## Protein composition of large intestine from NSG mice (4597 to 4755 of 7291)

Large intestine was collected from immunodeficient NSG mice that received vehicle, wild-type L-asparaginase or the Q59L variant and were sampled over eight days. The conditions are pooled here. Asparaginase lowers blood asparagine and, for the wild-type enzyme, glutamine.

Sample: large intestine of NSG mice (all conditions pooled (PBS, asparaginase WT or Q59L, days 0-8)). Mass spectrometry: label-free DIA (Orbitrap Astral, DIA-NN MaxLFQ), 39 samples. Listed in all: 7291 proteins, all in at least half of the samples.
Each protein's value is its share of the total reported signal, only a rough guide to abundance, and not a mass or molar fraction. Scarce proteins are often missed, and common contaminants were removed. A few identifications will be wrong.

| gene | name | share (ppm) |
| --- | --- | --- |
| D3Ertd751e | UPF0462 protein C4orf33 homolog | 20 |
| Palmd | Palmdelphin | 20 |
| Tab1 | TGF-beta-activated kinase 1 and MAP3K7-binding protein 1 | 20 |
| Usp6nl | USP6 N-terminal-like protein | 20 |
| Brd3 | Bromodomain-containing protein 3 | 20 |
| Rabgef1 | Rab5 GDP/GTP exchange factor | 20 |
| Smchd1 | Structural maintenance of chromosomes flexible hinge domain-containing protein 1 | 20 |
| Ints9 | Integrator complex subunit 9 | 20 |
| Pomgnt2 | Protein O-linked-mannose beta-1,4-N-acetylglucosaminyltransferase 2 | 20 |
| Lsm14b | Protein LSM14 homolog B | 20 |
| Pcmtd2 | Protein-L-isoaspartate O-methyltransferase domain-containing protein 2 | 20 |
| Rb1 | Retinoblastoma-associated protein | 20 |
| Coq8b | Atypical kinase COQ8B, mitochondrial | 20 |
| Fam98a | Protein FAM98A | 19 |
| Mre11 | Double-strand break repair protein MRE11 | 19 |
| Rpl34 | Large ribosomal subunit protein eL34 | 19 |
| Rbm33 | RNA-binding protein 33 | 19 |
| Lpar1 | Lysophosphatidic acid receptor 1 | 19 |
| Atp9b | Probable phospholipid-transporting ATPase IIB | 19 |
| Cobl | Protein cordon-bleu | 19 |
| Clptm1 | Putative lipid scramblase CLPTM1 | 19 |
| Cnot7 | CCR4-NOT transcription complex subunit 7 | 19 |
| Baiap2l2 | BAR/IMD domain-containing adapter protein 2-like 2 | 19 |
| Ptprc | Receptor-type tyrosine-protein phosphatase C | 19 |
| Ebp | 3-beta-hydroxysteroid-Delta(8),Delta(7)-isomerase | 19 |
| Plpp6 | Polyisoprenoid diphosphate/phosphate phosphohydrolase PLPP6 | 19 |
| Slc2a3 | Solute carrier family 2, facilitated glucose transporter member 3 | 19 |
| Anapc1 | Anaphase-promoting complex subunit 1 | 19 |
| Tgfbr3 | Transforming growth factor beta receptor type 3 | 19 |
| Slc10a1 | Hepatic sodium/bile acid cotransporter | 19 |
| Sarg | Specifically androgen-regulated gene protein | 19 |
| Ascc2 | Activating signal cointegrator 1 complex subunit 2 | 19 |
| Yy1 | Transcriptional repressor protein YY1 | 19 |
| Ikbkb | Inhibitor of nuclear factor kappa-B kinase subunit beta | 19 |
| Nol4l | Nucleolar protein 4-like | 19 |
| Bcap29 | B-cell receptor-associated protein 29 | 19 |
| Cetn3 | Centrin-3 | 19 |
| Ube2g1 | Ubiquitin-conjugating enzyme E2 G1 | 19 |
| Fbxo4 | F-box only protein 4 | 19 |
| Crybg1 | Crystallin beta-gamma domain containing 1 | 19 |
| Evl | Ena/VASP-like protein | 19 |
| Med10 | Mediator of RNA polymerase II transcription subunit 10 | 19 |
| Rasip1 | Ras-interacting protein 1 | 19 |
| Itprid2 | Protein ITPRID2 | 19 |
| Tmem59 | Transmembrane protein 59 | 19 |
| RO60 | RNA-binding protein Ro60 | 19 |
| Carnmt1 | Carnosine N-methyltransferase | 19 |
| Chmp7 | Charged multivesicular body protein 7 | 19 |
| Ankhd1 | Ankyrin repeat and KH domain containing 1 | 19 |
| Rnf14 | E3 ubiquitin-protein ligase RNF14 | 19 |
| Larp1b | La ribonucleoprotein 1B | 19 |
| Caskin2 | Caskin-2 | 19 |
| Duox2 | NAD(P)H oxidase (H2O2-forming) | 19 |
| Dlg3 | Disks large homolog 3 | 19 |
| Med24 | Mediator of RNA polymerase II transcription subunit 24 | 19 |
| Q9CYS6 | Uncharacterized protein C2orf72 homolog | 19 |
| Q8WUR0 | Protein C19orf12 homolog | 19 |
| Sdhaf4 | Succinate dehydrogenase assembly factor 4, mitochondrial | 19 |
| Eml3 | Echinoderm microtubule-associated protein-like 3 | 19 |
| Bin3 | Bridging integrator 3 | 19 |
| Fto | Alpha-ketoglutarate-dependent dioxygenase FTO | 19 |
| Sap130 | Histone deacetylase complex subunit SAP130 | 19 |
| Noc3l | Nucleolar complex protein 3 homolog | 19 |
| Tor1a | Torsin-1A | 19 |
| Serpinb6b | NK13 | 19 |
| Agt | Angiotensinogen | 19 |
| Kank3 | KN motif and ankyrin repeat domain-containing protein 3 | 19 |
| Exoc6b | Exocyst complex component 6B | 19 |
| Atg16l1 | Autophagy-related protein 16-1 | 19 |
| Ppp2r5b | Serine/threonine-protein phosphatase 2A 56 kDa regulatory subunit beta isoform | 19 |
| Mbd3 | Methyl-CpG-binding domain protein 3 | 19 |
| Uri1 | Unconventional prefoldin RPB5 interactor | 19 |
| Slc12a4 | Solute carrier family 12 member 4 | 19 |
| Arih2 | E3 ubiquitin-protein ligase ARIH2 | 19 |
| Tmem120a | Transmembrane protein 120A | 19 |
| Slc35e1 | Solute carrier family 35 member E1 | 19 |
| Helz2 | 3'-5' exoribonuclease HELZ2 | 19 |
| IntS13 | Integrator complex subunit 13 | 19 |
| Rab6b | Ras-related protein Rab-6B | 19 |
| Bysl | Bystin | 19 |
| Heatr3 | HEAT repeat-containing protein 3 | 19 |
| Stx8 | Syntaxin-8 | 19 |
| Trmt1 | tRNA (guanine(26)-N(2))-dimethyltransferase | 19 |
| Prkca | Protein kinase C alpha type | 19 |
| H2-Q9 | H-2 class I histocompatibility antigen, Q9 alpha chain | 19 |
| Stxbp5 | Syntaxin-binding protein 5 | 19 |
| Tbc1d24 | TBC1 domain family member 24 | 19 |
| Rprd2 | Regulation of nuclear pre-mRNA domain-containing protein 2 | 19 |
| Wdr45 | WD repeat domain phosphoinositide-interacting protein 4 | 19 |
| Mboat7 | Membrane-bound acylglycerophosphatidylinositol O-acyltransferase MBOAT7 | 19 |
| Mical3 | [F-actin]-monooxygenase MICAL3 | 19 |
| Nlrp6 | NACHT, LRR and PYD domains-containing protein 6 | 19 |
| Cep170 | Centrosomal protein of 170 kDa | 19 |
| Dbr1 | Lariat debranching enzyme | 19 |
| Tnfaip8 | Tumor necrosis factor alpha-induced protein 8 | 19 |
| Grwd1 | Glutamate-rich WD repeat-containing protein 1 | 19 |
| Ubl4a | Ubiquitin-like protein 4A | 19 |
| Hlcs | Biotin--protein ligase | 19 |
| Trip13 | Pachytene checkpoint protein 2 homolog | 19 |
| Yif1a | Protein YIF1A | 19 |
| Kif3b | Kinesin-like protein KIF3B | 19 |
| Maip1 | m-AAA protease-interacting protein 1, mitochondrial | 19 |
| Rlig1 | RNA ligase 1 | 19 |
| Sec16b | Protein transport protein Sec16B | 19 |
| Sfxn5 | Sideroflexin-5 | 19 |
| Adap1 | ArfGAP with dual PH domains 1 | 19 |
| Phf2 | Lysine-specific demethylase PHF2 | 19 |
| Fbln2 | Fibulin-2 | 19 |
| Dhx32 | Putative pre-mRNA-splicing factor ATP-dependent RNA helicase DHX32 | 19 |
| Cic | Protein capicua homolog | 19 |
| Xylb | Xylulose kinase | 19 |
| Man1b1 | Endoplasmic reticulum mannosyl-oligosaccharide 1,2-alpha-mannosidase | 19 |
| Abcc1 | Multidrug resistance-associated protein 1 | 19 |
| Pbrm1 | Protein polybromo-1 | 19 |
| Slc12a9 | Solute carrier family 12 member 9 | 19 |
| Cdc45 | Cell division control protein 45 homolog | 19 |
| Tbc1d5 | TBC1 domain family member 5 | 19 |
| Eif2d | Eukaryotic translation initiation factor 2D | 19 |
| Phospho1 | Phosphoethanolamine/phosphocholine phosphatase | 19 |
| Sdsl | Serine dehydratase-like | 19 |
| Pkp4 | Plakophilin-4 | 19 |
| Trmu | Mitochondrial tRNA-specific 2-thiouridylase 1 | 19 |
| Pfkfb4 | 6-phosphofructo-2-kinase/fructose-2,6-bisphosphatase 4 | 19 |
| Srek1 | Splicing regulatory glutamine/lysine-rich protein 1 | 19 |
| Rap1gap2 | Rap1 GTPase-activating protein 2 | 19 |
| Mttp | Microsomal triglyceride transfer protein large subunit | 19 |
| Magi3 | Membrane-associated guanylate kinase, WW and PDZ domain-containing protein 3 | 19 |
| Lrrc8c | Volume-regulated anion channel subunit LRRC8C | 19 |
| Spast | Spastin | 19 |
| Arhgap12 | Rho GTPase-activating protein 12 | 19 |
| Egln1 | Egl nine homolog 1 | 19 |
| Th | Tyrosine 3-monooxygenase | 19 |
| Ppp1r10 | Serine/threonine-protein phosphatase 1 regulatory subunit 10 | 19 |
| Inf2 | Inverted formin-2 | 19 |
| Elmo3 | Engulfment and cell motility protein 3 | 19 |
| Nup188 | Nucleoporin NUP188 | 19 |
| Vps26c | Vacuolar protein sorting-associated protein 26C | 19 |
| Pcm1 | Pericentriolar material 1 protein | 19 |
| Inpp5k | Inositol polyphosphate 5-phosphatase K | 19 |
| Ntmt1 | N-terminal Xaa-Pro-Lys N-methyltransferase 1 | 19 |
| Pold4 | DNA polymerase delta subunit 4 | 19 |
| Them4 | Acyl-coenzyme A thioesterase THEM4 | 19 |
| Med15 | Mediator of RNA polymerase II transcription subunit 15 | 18 |
| Gpatch8 | G patch domain-containing protein 8 | 18 |
| Akt2 | RAC-beta serine/threonine-protein kinase | 18 |
| Pdzd8 | PDZ domain-containing protein 8 | 18 |
| Cybc1 | Cytochrome b-245 chaperone 1 | 18 |
| Ess2 | Splicing factor ESS-2 homolog | 18 |
| Olfml3 | Olfactomedin-like protein 3 | 18 |
| Cdk6 | Cyclin-dependent kinase 6 | 18 |
| Gmeb2 | Glucocorticoid modulatory element-binding protein 2 | 18 |
| Sppl2a | Signal peptide peptidase-like 2A | 18 |
| Pi4k2a | Phosphatidylinositol 4-kinase type 2-alpha | 18 |
| Rabggtb | Geranylgeranyl transferase type-2 subunit beta | 18 |
| Nova1 | RNA-binding protein Nova-1 | 18 |
| Odr4 | Protein odr-4 homolog | 18 |
| Usp19 | Ubiquitin carboxyl-terminal hydrolase 19 | 18 |
| Kif15 | Kinesin-like protein KIF15 | 18 |
| Ramac | RNA guanine-N7 methyltransferase activating subunit | 18 |